## pcp4a Pcp4a in Danio rerio

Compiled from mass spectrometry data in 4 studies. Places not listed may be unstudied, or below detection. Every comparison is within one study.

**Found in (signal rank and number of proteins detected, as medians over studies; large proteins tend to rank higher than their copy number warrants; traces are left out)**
* eye	#1500 of 2700 (1 study)
* larva	#2300 of 6000 (1 study)
* embryo	#3000 of 7700 (1 study)
* larval trunk	#4000 of 5700 (1 study)